## IQM1 (IQ domain-containing protein IQM1), Arabidopsis thaliana

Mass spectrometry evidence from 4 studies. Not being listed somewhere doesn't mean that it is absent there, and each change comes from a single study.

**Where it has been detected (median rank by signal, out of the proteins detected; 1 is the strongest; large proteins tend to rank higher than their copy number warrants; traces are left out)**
- seedling	#3600 of 5500 (2 studies, 3300 to 4000)

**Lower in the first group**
- lon1-1 mutant vs wild type Col-0, in 8-day-old dark-grown seedlings of Arabidopsis thaliana: 1.9× (n=3)

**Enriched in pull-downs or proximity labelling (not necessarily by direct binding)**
- EDS1-YFP pull-down vs TRB1-GFP pull-down, in anti-GFP pull-downs from nuclei-enriched leaf fractions of Arabidopsis thaliana plants infiltrated with Pseudomonas syringae pv. tomato DC3000 avrRps4: 3.2× (n=4)
- YFP-PAD4 pull-down vs YFP alone, in GFP-trap pull-downs from rosette leaves of Arabidopsis thaliana 6 h after Pf0-1 avrRps4 infiltration: 2.4× (n=4)